# Pseudomonas aeruginosa gtrS, Sensor histidine kinase GtrS [Q9HZ47]

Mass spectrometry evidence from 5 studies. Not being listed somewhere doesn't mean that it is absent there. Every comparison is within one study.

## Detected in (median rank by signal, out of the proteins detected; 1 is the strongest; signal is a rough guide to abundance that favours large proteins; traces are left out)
• cultured cells; #2000 of 3400 (4 studies, 1200 to 2800)

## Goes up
• carbenicillin (4 h) vs untreated 4 h control, in Pseudomonas aeruginosa clinical isolate LESB58 grown in cation-adjusted Mueller-Hinton broth: 2.1× (n=4)
• oxaborole-resistant mutant 5 vs wild type, in Pseudomonas aeruginosa cultured in LB medium to early stationary phase: 2× (n=4)
• oxaborole-resistant mutant 7 vs wild type, in Pseudomonas aeruginosa cultured in LB medium to early stationary phase: 1.9× (n=4)
• oxaborole-resistant mutant 10 vs wild type, in Pseudomonas aeruginosa cultured in LB medium to early stationary phase: 1.9× (n=4)
• oxaborole-resistant mutant 11 vs wild type, in Pseudomonas aeruginosa cultured in LB medium to early stationary phase: 2.6× (n=4)